Title: Rattus norvegicus Vangl2 Vang-like protein 2

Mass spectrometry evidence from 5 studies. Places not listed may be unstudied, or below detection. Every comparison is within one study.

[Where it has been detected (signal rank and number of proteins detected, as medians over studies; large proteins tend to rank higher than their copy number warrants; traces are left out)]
- INS-1 832/13 cells: rank 1900 of 3200 (1 study)
- lateral septum: rank 2600 of 3800 (1 study)
- heart primordium: rank 3600 of 7200 (1 study)
- cortical neurons: rank 3100 of 4700 (1 study)
- INS-1E cells: rank 4900 of 10000 (1 study)

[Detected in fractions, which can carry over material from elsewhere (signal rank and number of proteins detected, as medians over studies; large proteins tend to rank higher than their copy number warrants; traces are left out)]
- INS-1E cells, nucleus: rank 1900 of 9300 (1 study)

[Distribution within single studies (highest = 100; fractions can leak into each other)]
- fractions of INS-1E cells: nucleus 100, membranes 29, whole 18

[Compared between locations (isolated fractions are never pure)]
- nucleus vs total lysate, in Rattus norvegicus INS-1E cells: 5.3x higher (n=3)